Ceramide transfer protein (Cert1), Rattus norvegicus

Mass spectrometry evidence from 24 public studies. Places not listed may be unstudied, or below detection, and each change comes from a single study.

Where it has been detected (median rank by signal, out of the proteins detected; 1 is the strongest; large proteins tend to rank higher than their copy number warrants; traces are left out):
• NR8383 cells: no. 1100 of 6000 (1 study)
• cultured neuronal cells: no. 1300 of 6300 (1 study)
• frontal cortex: no. 2300 of 6700 (1 study)
• lung: no. 2600 of 7600 (2 studies, 2300 to 2900)
• liver: no. 2200 of 4600 (3 studies, 740 to 3100)
• hippocampus: no. 2700 of 6800 (4 studies, 2300 to 3200)
• submandibular gland: no. 2500 of 4700 (1 study)
• INS-1 cells: no. 2600 of 5000 (1 study)
• primitive heart tube: no. 3100 of 7100 (1 study)
• PC12 cells: no. 2400 of 3900 (1 study)
• INS-1E cells: no. 3800 of 10000 (1 study)
• kidney: no. 3400 of 7600 (2 studies, 2800 to 4100)
• bone marrow mesenchymal stromal cells: no. 3700 of 7300 (1 study)
• glomerulus: no. 3400 of 6200 (1 study)
• spinal cord: no. 3900 of 6700 (2 studies, 3400 to 4300)
• heart primordium: no. 4100 of 7200 (1 study)
• neurointermediate lobe of pituitary: no. 4200 of 7000 (1 study)
• kidney tubules: no. 3900 of 5900 (1 study)

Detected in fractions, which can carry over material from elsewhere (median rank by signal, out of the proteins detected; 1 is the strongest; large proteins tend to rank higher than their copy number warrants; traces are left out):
• INS-1E cells, cytoplasm: no. 1800 of 6800 (1 study)

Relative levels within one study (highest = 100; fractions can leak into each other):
• fractions of INS-1E cells: cytoplasm 100, whole 37, membranes 14, nucleus 6

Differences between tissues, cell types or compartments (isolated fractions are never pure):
• Rattus norvegicus INS-1E cells; cytoplasm vs total lysate: 2.1× higher (n=3)
• Rattus norvegicus INS-1E cells; membrane fraction vs total lysate: 3.3× lower (n=3)
• Rattus norvegicus INS-1E cells; nucleus vs total lysate: 6.8× lower (n=3)

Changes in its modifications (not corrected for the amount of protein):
• S132 and/or S135 phosphorylation (D4ACN6): differentiated rat L6 myotubes; hyperosmotic stress vs untreated: 2× higher (n=3)
• S377 phosphorylation (D4ACN6): differentiated rat L6 myotubes; aripiprazole vs untreated: 1.7× higher (n=4)
• S377 phosphorylation (D4ACN6): differentiated rat L6 myotubes; hyperosmotic stress vs untreated: 1.8× higher (n=3)
• S380 phosphorylation (D4ACN6): differentiated rat L6 myotubes; hyperosmotic stress vs untreated: 1.7× higher (n=3)